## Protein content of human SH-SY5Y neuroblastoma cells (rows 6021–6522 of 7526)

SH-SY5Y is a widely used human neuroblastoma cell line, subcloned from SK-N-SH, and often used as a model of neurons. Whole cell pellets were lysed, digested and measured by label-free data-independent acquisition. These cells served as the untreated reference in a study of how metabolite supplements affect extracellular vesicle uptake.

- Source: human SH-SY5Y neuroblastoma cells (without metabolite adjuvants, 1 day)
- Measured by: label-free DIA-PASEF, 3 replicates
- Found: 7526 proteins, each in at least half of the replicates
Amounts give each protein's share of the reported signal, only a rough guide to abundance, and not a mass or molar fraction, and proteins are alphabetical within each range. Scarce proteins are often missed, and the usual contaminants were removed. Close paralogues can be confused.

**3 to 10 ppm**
Gene name	Protein name
ABCA3	Phospholipid-transporting ATPase ABCA3
ABHD17B	Alpha/beta hydrolase domain-containing protein 17B
ABHD5	1-acylglycerol-3-phosphate O-acyltransferase ABHD5
ABHD6	Monoacylglycerol lipase ABHD6
ABL2	Tyrosine-protein kinase ABL2
ABRAXAS1	BRCA1-A complex subunit Abraxas 1
ACTMAP	Actin maturation protease
ACVR1	Activin receptor type-1
ADARB1	Double-stranded RNA-specific editase 1
ADAT3	Probable inactive tRNA-specific adenosine deaminase-like protein 3
ADGRE5	Adhesion G protein-coupled receptor E5
AGAP1	Arf-GAP with GTPase, ANK repeat and PH domain-containing protein 1
AGGF1	Angiogenic factor with G patch and FHA domains 1
AGRN	Agrin
AGTRAP	Type-1 angiotensin II receptor-associated protein
AIFM2	Ferroptosis suppressor protein 1
AIRIM	AFG2-interacting ribosome maturation factor
AKAP10	A-kinase anchor protein 10, mitochondrial
AKR1C2	Aldo-keto reductase family 1 member C2
ALG6	Dolichyl pyrophosphate Man9GlcNAc2 alpha-1,3-glucosyltransferase
ALKBH1	Nucleic acid dioxygenase ALKBH1
ALS2	Alsin
ANKIB1	Ankyrin repeat and IBR domain-containing protein 1
ANKRD13A	Ankyrin repeat domain-containing protein 13A
ANKRD13B	Ankyrin repeat domain-containing protein 13B
ANKRD50	Ankyrin repeat domain-containing protein 50
AP1S2	AP-1 complex subunit sigma-2
AP4E1	AP-4 complex subunit epsilon-1
AP4M1	AP-4 complex subunit mu-1
APBB1	Amyloid beta precursor protein binding family B member 1
ARFRP1	ADP-ribosylation factor-related protein 1
ARG2	Arginase-2, mitochondrial
ARHGAP10	Rho GTPase-activating protein 10
ARHGAP11A	Rho GTPase-activating protein 11A
ARHGAP6	Rho GTPase-activating protein 6
ARID3A	AT-rich interactive domain-containing protein 3A
ARNT	Aryl hydrocarbon receptor nuclear translocator
ARRDC1	Arrestin domain-containing protein 1
ASAP3	Arf-GAP with SH3 domain, ANK repeat and PH domain-containing protein 3
ASB6	Ankyrin repeat and SOCS box protein 6
ASPM	Abnormal spindle-like microcephaly-associated protein
ATF7	Cyclic AMP-dependent transcription factor ATF-7
ATP2B3	Plasma membrane calcium-transporting ATPase 3
ATP6V1E2	V-type proton ATPase subunit E 2
ATR	Serine/threonine-protein kinase ATR
B4GALT7	Beta-1,4-galactosyltransferase 7
BAD	Bcl2-associated agonist of cell death
BAK1	Bcl-2 homologous antagonist/killer
BARD1	BRCA1-associated RING domain protein 1
BCL2L11	Bcl-2-like protein 11
BCORL1	BCL-6 corepressor-like protein 1
BECN1	Beclin-1
BIN3	Bridging integrator 3
BIRC5	Baculoviral IAP repeat-containing protein 5
BLOC1S4	Biogenesis of lysosome-related organelles complex 1 subunit 4
BLTP3B	Bridge-like lipid transfer protein family member 3B
BOLA3	BolA-like protein 3
BORCS7	BLOC-1-related complex subunit 7
BRWD1	Bromodomain and WD repeat-containing protein 1
C1orf21	Uncharacterized protein C1orf21
C7orf25	UPF0415 protein C7orf25
CABIN1	Calcineurin-binding protein cabin-1
CACTIN	Splicing factor Cactin
CACUL1	CDK2-associated and cullin domain-containing protein 1
CALCOCO1	Calcium-binding and coiled-coil domain-containing protein 1
CALCOCO2	Calcium-binding and coiled-coil domain-containing protein 2
CARMIL1	F-actin-uncapping protein LRRC16A
CCDC92	Coiled-coil domain-containing protein 92
CCND1	G1/S-specific cyclin-D1
CCNL1	Cyclin-L1
CCNYL1	Cyclin-Y-like protein 1
CDAN1	Codanin-1
CDC7	Cell division cycle 7-related protein kinase
CDK17	Cyclin-dependent kinase 17
CEBPB	CCAAT/enhancer-binding protein beta
CENPI	Centromere protein I
CENPK	Centromere protein K
CENPT	Centromere protein T
CEP192	Centrosomal protein of 192 kDa
CEP350	Centrosome-associated protein 350
CEP55	Centrosomal protein of 55 kDa
CETN3	Centrin-3
CHGB	Secretogranin-1
CIC	Protein capicua homolog
CIR1	Corepressor interacting with RBPJ 1
CKAP2L	Cytoskeleton-associated protein 2-like
CKS2	Cyclin-dependent kinases regulatory subunit 2
CLK3	Dual specificity protein kinase CLK3
CLU	Clusterin
COMMD7	COMM domain-containing protein 7
COP1	E3 ubiquitin-protein ligase COP1
CORO2A	Coronin-2A
COX16	Cytochrome c oxidase assembly protein COX16 homolog, mitochondrial
CPEB4	Cytoplasmic polyadenylation element-binding protein 4
CPXM1	Probable carboxypeptidase X1
CRTC3	CREB-regulated transcription coactivator 3
CRYL1	Lambda-crystallin homolog
CTAGE1	cTAGE family member 2
CTBS	Di-N-acetylchitobiase
CTDSPL	CTD small phosphatase-like protein
CTH	Cystathionine gamma-lyase
DAPK3	Death-associated protein kinase 3
DCAF10	DDB1- and CUL4-associated factor 10
DCAF11	DDB1- and CUL4-associated factor 11
DCP2	m7GpppN-mRNA hydrolase
DCUN1D3	DCN1-like protein 3
DEPTOR	DEP domain-containing mTOR-interacting protein
DGCR8	Microprocessor complex subunit DGCR8
DGKE	Diacylglycerol kinase epsilon
DHRS3	Short-chain dehydrogenase/reductase 3
DHX32	Putative pre-mRNA-splicing factor ATP-dependent RNA helicase DHX32
DHX34	Probable ATP-dependent RNA helicase DHX34
DIAPH3	Protein diaphanous homolog 3
DNAJB14	DnaJ homolog subfamily B member 14
DNAJB4	DnaJ homolog subfamily B member 4
DNAJC1	DnaJ homolog subfamily C member 1
DNAJC25	DnaJ homolog subfamily C member 25
DOK1	Docking protein 1
DOP1A	Protein DOP1A
DPH6	Diphthine--ammonia ligase
DPP6	A-type potassium channel modulatory protein DPP6
DTX3L	E3 ubiquitin-protein ligase DTX3L
DXO	Decapping and exoribonuclease protein
E2F6	Transcription factor E2F6
ECHDC3	Enoyl-CoA hydratase domain-containing protein 3, mitochondrial
EIF2AK3	Eukaryotic translation initiation factor 2-alpha kinase 3
ELAC1	Zinc phosphodiesterase ELAC protein 1
ELAPOR2	Endosome/lysosome-associated apoptosis and autophagy regulator family member 2
ELF2	ETS-related transcription factor Elf-2
ELL	RNA polymerase II elongation factor ELL
ELP6	Elongator complex protein 6
EMC9	ER membrane protein complex subunit 9
ENTPD4	Ectonucleoside triphosphate diphosphohydrolase 4
EPC1	Enhancer of polycomb homolog 1
EPHB4	Ephrin type-B receptor 4
ERCC8	DNA excision repair protein ERCC-8
ERICH1	Glutamate-rich protein 1
ESRRG	Estrogen-related receptor gamma
ESS2	Splicing factor ESS-2 homolog
ETNK1	Ethanolamine kinase 1
EYA4	Protein phosphatase EYA4
FAIM	Fas apoptotic inhibitory molecule 1
FAM111B	Serine protease FAM111B
FAM117B	Protein FAM117B
FAM193A	Protein FAM193A
FAM210B	Protein FAM210B, mitochondrial
FAM83D	Protein FAM83D
FARP2	FERM, ARHGEF and pleckstrin domain-containing protein 2
FASTKD3	FAST kinase domain-containing protein 3, mitochondrial
FBXL16	F-box/LRR-repeat protein 16
FBXL19	F-box/LRR-repeat protein 19
FBXO11	F-box only protein 11
FBXO17	F-box only protein 17
FBXO21	F-box only protein 21
FBXO38	F-box only protein 38
FBXO42	F-box only protein 42
FBXW11	F-box/WD repeat-containing protein 11
FCHO2	F-BAR domain only protein 2
FGD1	FYVE, RhoGEF and PH domain-containing protein 1
FIG4	Polyphosphoinositide phosphatase
FIGNL1	Fidgetin-like protein 1
FLVCR1	Choline/ethanolamine transporter FLVCR1
FOXC1	Forkhead box protein C1
FOXRED2	FAD-dependent oxidoreductase domain-containing protein 2
FPGT	Fucose-1-phosphate guanylyltransferase
FRA10AC1	Protein FRA10AC1
FRY	Protein furry homolog
GALK2	N-acetylgalactosamine kinase
GALNT11	Polypeptide N-acetylgalactosaminyltransferase 11
GALNT6	Polypeptide N-acetylgalactosaminyltransferase 6
GAN	Gigaxonin
GATA4	Transcription factor GATA-4
GBA2	Non-lysosomal glucosylceramidase
GFER	FAD-linked sulfhydryl oxidase ALR
GGA3	ADP-ribosylation factor-binding protein GGA3
GLCE	D-glucuronyl C5-epimerase
GLRX	Glutaredoxin-1
GNPTG	N-acetylglucosamine-1-phosphotransferase subunit gamma
GOLGA1	Golgin subfamily A member 1
GPAM	Glycerol-3-phosphate acyltransferase 1, mitochondrial
GPC4	Glypican-4
GPN2	GPN-loop GTPase 2
GRK6	G protein-coupled receptor kinase 6
GSTCD	Glutathione S-transferase C-terminal domain-containing protein
GTPBP2	GTP-binding protein 2
HEBP2	Heme-binding protein 2
HELZ2	3'-5' exoribonuclease HELZ2
HERC1	Probable E3 ubiquitin-protein ligase HERC1
HERC5	E3 ISG15--protein ligase HERC5
HLCS	Biotin--protein ligase
HOMEZ	Homeobox and leucine zipper protein Homez
HOXC4	Homeobox protein Hox-C4
HOXC6	Homeobox protein Hox-C6
HPS3	BLOC-2 complex member HPS3
HPS5	BLOC-2 complex member HPS5
HSPBAP1	HSPB1-associated protein 1
HUS1	Checkpoint protein HUS1
IFRD1	Interferon-related developmental regulator 1
IFRD2	Interferon-related developmental regulator 2
IFT172	Intraflagellar transport protein 172 homolog
IGFBP4	Insulin-like growth factor-binding protein 4
INO80	Chromatin-remodeling ATPase INO80
INPP1	Inositol polyphosphate 1-phosphatase
INPP5B	Type II inositol 1,4,5-trisphosphate 5-phosphatase
INSR	Insulin receptor
IRAK1	Interleukin-1 receptor-associated kinase 1
IRF6	Interferon regulatory factor 6
ITM2C	Integral membrane protein 2C
JMY	Junction-mediating and -regulatory protein
JUND	Transcription factor JunD
KAT14	Cysteine-rich protein 2-binding protein
KBTBD6	Kelch repeat and BTB domain-containing protein 6
KCTD10	BTB/POZ domain-containing adapter for CUL3-mediated RhoA degradation protein 3
KDM6A	Lysine-specific demethylase 6A
KIAA0930	Uncharacterized protein KIAA0930
KLF12	Krueppel-like factor 12
KLHL11	Kelch-like protein 11
KLHL42	Kelch-like protein 42
KMT2D	Histone-lysine N-methyltransferase 2D
KNL1	Outer kinetochore KNL1 complex subunit KNL1
KSR1	Kinase suppressor of Ras 1
KXD1	KxDL motif-containing protein 1
L3MBTL3	Lethal(3)malignant brain tumor-like protein 3
LARP6	La-related protein 6
LETMD1	LETM1 domain-containing protein 1
LIN54	Protein lin-54 homolog
LIPE	Hormone-sensitive lipase
LMBRD2	G-protein coupled receptor-associated protein LMBRD2
LMO7	LIM domain only protein 7
MAN2B2	Epididymis-specific alpha-mannosidase
MAP2K3	Dual specificity mitogen-activated protein kinase kinase 3
MAPKAPK3	MAP kinase-activated protein kinase 3
MARCHF6	E3 ubiquitin-protein ligase MARCHF6
MARF1	Meiosis regulator and mRNA stability factor 1
MARK1	Serine/threonine-protein kinase MARK1
MAST1	Microtubule-associated serine/threonine-protein kinase 1
MB21D2	Nucleotidyltransferase MB21D2
MBTPS2	Membrane-bound transcription factor site-2 protease
MCEE	Methylmalonyl-CoA epimerase, mitochondrial
MELTF	Melanotransferrin
METTL2A	tRNA N(3)-cytidine methyltransferase METTL2A
MFSD1	Lysosomal dipeptide transporter MFSD1
MGAT1	Alpha-1,3-mannosyl-glycoprotein 2-beta-N-acetylglucosaminyltransferase
MICALL2	MICAL-like protein 2
MID1	E3 ubiquitin-protein ligase Midline-1
MIEF1	Mitochondrial dynamics protein MIEF1
MIGA1	Mitoguardin 1
MIS18BP1	Mis18-binding protein 1
MME	Neprilysin
MOB3A	MOB kinase activator 3A
MOCS2	Molybdopterin synthase catalytic subunit
MSL2	E3 ubiquitin-protein ligase MSL2
MSL3	MSL complex subunit 3
MTHFR	Methylenetetrahydrofolate reductase (NADPH)
MTO1	5-taurinomethyluridine-[tRNA] synthase subunit MTO1, mitochondrial
MTRF1L	Peptide chain release factor 1-like, mitochondrial
MUS81	Structure-specific endonuclease subunit MUS81
MYBL2	Myb-related protein B
MYO5C	Unconventional myosin-Vc
NBEAL2	Neurobeachin-like protein 2
NCBP2AS2	Protein NCBP2AS2
NCKAP5L	Nck-associated protein 5-like
NCOR2	Nuclear receptor corepressor 2
NECTIN2	Nectin-2
NEIL2	Endonuclease 8-like 2
NEURL4	Neuralized-like protein 4
NEXN	Nexilin
NFATC3	Nuclear factor of activated T-cells, cytoplasmic 3
NFKBIB	NF-kappa-B inhibitor beta
NFKBIE	NF-kappa-B inhibitor epsilon
NGLY1	Peptide-N(4)-(N-acetyl-beta-glucosaminyl)asparagine amidase
NHERF2	Na(+)/H(+) exchange regulatory cofactor NHE-RF2
NKAP	NF-kappa-B-activating protein
NPDC1	Neural proliferation differentiation and control protein 1
NSD1	Histone-lysine N-methyltransferase, H3 lysine-36 specific
NSRP1	Nuclear speckle splicing regulatory protein 1
NTAQ1	Protein N-terminal glutamine amidohydrolase
NUDT15	Nucleotide triphosphate diphosphatase NUDT15
OBSL1	Obscurin-like protein 1
ODF2	Outer dense fiber protein 2
OXNAD1	Oxidoreductase NAD-binding domain-containing protein 1
PACS2	Phosphofurin acidic cluster sorting protein 2
PALM2AKAP2	PALM2-AKAP2 fusion protein
PAN3	PAN2-PAN3 deadenylation complex subunit PAN3
PARD6B	Partitioning defective 6 homolog beta
PARP9	Protein mono-ADP-ribosyltransferase PARP9
PBLD	Phenazine biosynthesis-like domain-containing protein
PCDH1	Protocadherin-1
PDCD2L	Programmed cell death protein 2-like
PDE4DIP	Myomegalin
PDLIM2	PDZ and LIM domain protein 2
PDSS1	All trans-polyprenyl-diphosphate synthase PDSS1
PDSS2	All trans-polyprenyl-diphosphate synthase PDSS2
PEX12	Peroxisome assembly protein 12
PFKFB3	6-phosphofructo-2-kinase/fructose-2,6-bisphosphatase 3
PHETA1	Sesquipedalian-1
PIAS4	E3 SUMO-protein ligase PIAS4
PIGM	GPI alpha-1,4-mannosyltransferase I, catalytic subunit
PIGQ	Phosphatidylinositol N-acetylglucosaminyltransferase subunit Q
PIK3C2B	Phosphatidylinositol 4-phosphate 3-kinase C2 domain-containing subunit beta
PIK3CA	Phosphatidylinositol 4,5-bisphosphate 3-kinase catalytic subunit alpha isoform
PIK3R1	Phosphatidylinositol 3-kinase regulatory subunit alpha
PISD	Phosphatidylserine decarboxylase proenzyme, mitochondrial
PITPNM1	Membrane-associated phosphatidylinositol transfer protein 1
PKMYT1	Membrane-associated tyrosine- and threonine-specific cdc2-inhibitory kinase
PKP2	Plakophilin-2
PLA2G15	Lysosomal phospholipase A and acyltransferase
PLCB1	1-phosphatidylinositol 4,5-bisphosphate phosphodiesterase beta-1
PLD2	Phospholipase D2
PLEKHA1	Pleckstrin homology domain-containing family A member 1
PLEKHA5	Pleckstrin homology domain-containing family A member 5
PLEKHG4	Puratrophin-1
PLEKHM2	Pleckstrin homology domain-containing family M member 2
PLEKHO2	Pleckstrin homology domain-containing family O member 2
PLPPR4	Phospholipid phosphatase-related protein type 4
PLXNB1	Plexin-B1
PNPLA2	Patatin-like phospholipase domain-containing protein 2
PNPLA4	Patatin-like phospholipase domain-containing protein 4
POC5	Centrosomal protein POC5
POLI	DNA polymerase iota
PPP1R11	E3 ubiquitin-protein ligase PPP1R11
PPP2R5A	Serine/threonine-protein phosphatase 2A 56 kDa regulatory subunit alpha isoform
PPP2R5B	Serine/threonine-protein phosphatase 2A 56 kDa regulatory subunit beta isoform
PRDM10	PR domain zinc finger protein 10
PROSER1	Proline and serine-rich protein 1
PRPF40B	Pre-mRNA-processing factor 40 homolog B
PRR11	Proline-rich protein 11
PRR14L	Protein PRR14L
PSEN1	Presenilin-1
PSMB10	Proteasome subunit beta type-10
PTCD2	Pentatricopeptide repeat-containing protein 2, mitochondrial
PTGS1	Prostaglandin G/H synthase 1
PTPN13	Tyrosine-protein phosphatase non-receptor type 13
PTPRF	Receptor-type tyrosine-protein phosphatase F
PTPRK	Receptor-type tyrosine-protein phosphatase kappa
PUSL1	tRNA pseudouridine synthase-like 1
PXK	PX domain-containing protein kinase-like protein
PXN	Paxillin
PXYLP1	2-phosphoxylose phosphatase 1
PYROXD1	Pyridine nucleotide-disulfide oxidoreductase domain-containing protein 1
R3HDM1	R3H domain-containing protein 1
RAB11FIP2	Rab11 family-interacting protein 2
RAB3IL1	Guanine nucleotide exchange factor for Rab-3A
RABL2B	Rab-like protein 2B
RAD17	Cell cycle checkpoint protein RAD17
RAD51	DNA repair protein RAD51 homolog 1
RANBP17	Ran-binding protein 17
RAPGEF6	Rap guanine nucleotide exchange factor 6
RASA2	Ras GTPase-activating protein 2
RASA3	Ras GTPase-activating protein 3
RASSF2	Ras association domain-containing protein 2
RBM20	RNA-binding protein 20
RCCD1	RCC1 domain-containing protein 1
REC8	Meiotic recombination protein REC8 homolog
REEP2	Receptor expression-enhancing protein 2
REEP3	Receptor expression-enhancing protein 3
REPIN1	DNA-binding protein REPIN1
REXO1	RNA exonuclease 1 homolog
RHOF	Rho-related GTP-binding protein RhoF
RIC8B	Chaperone Ric-8B
RIMBP2	RIMS-binding protein 2
RIMOC1	RAB7A-interacting MON1-CCZ1 complex subunit 1
RMI2	RecQ-mediated genome instability protein 2
RNF150	RING finger protein 150
RNF167	E3 ubiquitin-protein ligase RNF167
RNF181	E3 ubiquitin-protein ligase RNF181
ROBO1	Roundabout homolog 1
ROBO2	Roundabout homolog 2
ROR2	Tyrosine-protein kinase transmembrane receptor ROR2
RPS6KA5	Ribosomal protein S6 kinase alpha-5
RRN3	RNA polymerase I-specific transcription initiation factor RRN3
RTKN	Rhotekin
RUSC1	AP-4 complex accessory subunit RUSC1
RYBP	RING1 and YY1-binding protein
S100A9	Protein S100-A9
SAC3D1	SAC3 domain-containing protein 1
SCAPER	S phase cyclin A-associated protein in the endoplasmic reticulum
SEC11C	Signal peptidase complex catalytic subunit SEC11C
SECISBP2L	Selenocysteine insertion sequence-binding protein 2-like
SELENBP1	Methanethiol oxidase
SELENOS	Selenoprotein S
SEMA3C	Semaphorin-3C
SENP5	Sentrin-specific protease 5
SFT2D2	Vesicle transport protein SFT2B
SH2B1	SH2B adapter protein 1
SHARPIN	Sharpin
SHCBP1	SHC SH2 domain-binding protein 1
SIK3	Serine/threonine-protein kinase SIK3
SIL1	Nucleotide exchange factor SIL1
SKA1	SKA complex subunit 1
SKA2	Spindle and kinetochore-associated protein 2
SKA3	Spindle and kinetochore-associated protein 3
SLC12A7	Solute carrier family 12 member 7
SLC26A2	Sulfate transporter
SLC31A1	High affinity copper uptake protein 1
SLC38A1	Sodium-coupled neutral amino acid symporter 1
SLC38A7	Sodium-coupled neutral amino acid transporter 7
SLC7A2	Cationic amino acid transporter 2
SLC7A6	Y+L amino acid transporter 2
SMAD9	Mothers against decapentaplegic homolog 9
SMG5	Nonsense-mediated mRNA decay factor SMG5
SMUG1	Single-strand selective monofunctional uracil DNA glycosylase
SPATA33	Spermatogenesis-associated protein 33
SPOP	Speckle-type POZ protein
SQLE	Squalene monooxygenase
SRCIN1	SRC kinase signaling inhibitor 1
SREBF2	Sterol regulatory element-binding protein 2
SRGAP1	SLIT-ROBO Rho GTPase-activating protein 1
SRSF8	Serine/arginine-rich splicing factor 8
SRXN1	Sulfiredoxin-1
SSH3	Protein phosphatase Slingshot homolog 3
STARD10	START domain-containing protein 10
STX1B	Syntaxin-1B
SUV39H1	Histone-lysine N-methyltransferase SUV39H1
SUV39H2	Histone-lysine N-methyltransferase SUV39H2
SYNRG	Synergin gamma
SYT11	Synaptotagmin-11
SYT7	Synaptotagmin-7
TAF1A	TATA box-binding protein-associated factor RNA polymerase I subunit A
TAF1L	Transcription initiation factor TFIID subunit 1-like
TANGO6	Transport and Golgi organization protein 6 homolog
TARBP1	tRNA (guanosine(18)-2'-O)-methyltransferase TARBP1
TBC1D10A	TBC1 domain family member 10A
TBC1D22B	TBC1 domain family member 22B
TBC1D2B	TBC1 domain family member 2B
TEAD3	Transcriptional enhancer factor TEF-5
TERF1	Telomeric repeat-binding factor 1
TFDP1	Transcription factor Dp-1
THSD7A	Thrombospondin type-1 domain-containing protein 7A
TIMM10B	Mitochondrial import inner membrane translocase subunit Tim10 B
TIMP1	Metalloproteinase inhibitor 1
TMEM120B	Transmembrane protein 120B
TMEM138	Transmembrane protein 138
TMEM161A	Transmembrane protein 161A
TMEM219	Insulin-like growth factor-binding protein 3 receptor
TMEM231	Transmembrane protein 231
TMF1	TATA element modulatory factor
TNFAIP8	Tumor necrosis factor alpha-induced protein 8
TNRC6A	Trinucleotide repeat-containing gene 6A protein
TNRC6B	Trinucleotide repeat-containing gene 6B protein
TPGS1	Tubulin polyglutamylase complex subunit 1
TPRG1L	Tumor protein p63-regulated gene 1-like protein
TRAF1	TNF receptor-associated factor 1
TRAF3	TNF receptor-associated factor 3
TRAF6	TNF receptor-associated factor 6
TRAPPC2	Trafficking protein particle complex subunit 2
TRIM16	Tripartite motif-containing protein 16
TRIM4	E3 ubiquitin-protein ligase TRIM4
TRIT1	tRNA dimethylallyltransferase
TRMT10A	tRNA methyltransferase 10 homolog A
TSC1	Hamartin
TSC22D1	TSC22 domain family protein 1
TSEN2	tRNA-splicing endonuclease subunit Sen2
TTC9B	Tetratricopeptide repeat protein 9B
TTPAL	Alpha-tocopherol transfer protein-like
TULP3	Tubby-related protein 3
TUT4	Terminal uridylyltransferase 4
TXNRD3	Thioredoxin reductase 3
TYW5	tRNA wybutosine-synthesizing protein 5
UACA	Uveal autoantigen with coiled-coil domains and ankyrin repeats
UBAP1	Ubiquitin-associated protein 1
UBR3	E3 ubiquitin-protein ligase UBR3
UEVLD	Ubiquitin-conjugating enzyme E2 variant 3
UIMC1	BRCA1-A complex subunit RAP80
ULK3	Serine/threonine-protein kinase ULK3
UPRT	Uracil phosphoribosyltransferase homolog
USE1	Vesicle transport protein USE1
USP20	Ubiquitin carboxyl-terminal hydrolase 20
USP28	Ubiquitin carboxyl-terminal hydrolase 28
USP31	Ubiquitin carboxyl-terminal hydrolase 31
UVRAG	UV radiation resistance-associated gene protein
VASN	Vasorin
VGLL4	Transcription cofactor vestigial-like protein 4
VPS37A	Vacuolar protein sorting-associated protein 37A
WDFY2	WD repeat and FYVE domain-containing protein 2
WDR19	WD repeat-containing protein 19
WDR24	GATOR2 complex protein WDR24
WNK2	Serine/threonine-protein kinase WNK2
ZBTB43	Zinc finger and BTB domain-containing protein 43
ZCRB1	Zinc finger CCHC-type and RNA-binding motif-containing protein 1
ZEB2	Zinc finger E-box-binding homeobox 2
ZFAND5	AN1-type zinc finger protein 5
ZFP36L2	mRNA decay activator protein ZFP36L2
ZFP62	Zinc finger protein 62 homolog
ZFP64	Zinc finger protein 64
ZFP91	E3 ubiquitin-protein ligase ZFP91
ZFPM1	Zinc finger protein ZFPM1
ZFYVE16	Zinc finger FYVE domain-containing protein 16
ZHX1	Zinc fingers and homeoboxes protein 1
ZKSCAN4	Zinc finger protein with KRAB and SCAN domains 4
ZMYM1	Zinc finger MYM-type protein 1
ZNF131	Zinc finger protein 131
ZNF219	Zinc finger protein 219
ZNF330	Zinc finger protein 330
ZNF385A	Zinc finger protein 385A
ZNF423	Zinc finger protein 423
ZNF574	Zinc finger protein 574
ZNF691	Zinc finger protein 691
ZRSR2	U2 small nuclear ribonucleoprotein auxiliary factor 35 kDa subunit-related protein 2
ZSCAN12	Zinc finger and SCAN domain-containing protein 12
ZSCAN25	Zinc finger and SCAN domain-containing protein 25
ZWINT	Outer kinetochore KNL1 complex subunit ZWINT